# B2RDQ3 – cDNA, FLJ96718, highly similar to Homo sapiens splicing factor, arginine/serine-rich 10 (transformer 2 homolog, Drosophila) (SFRS10), mRNA in Homo sapiens

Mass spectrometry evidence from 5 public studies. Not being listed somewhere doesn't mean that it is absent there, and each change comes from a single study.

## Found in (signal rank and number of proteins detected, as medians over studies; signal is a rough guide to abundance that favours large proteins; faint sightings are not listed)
  craniopharyngioma — rank 860 of 5300 (1 study)
  T2 cells — rank 1100 of 4700 (1 study)
  coronary artery smooth muscle cells — rank 1300 of 3600 (2 studies, 1300 to 1400)
  gingival fibroblasts (Homo sapiens with Human alphaherpesvirus 1) — rank 2400 of 5200 (1 study)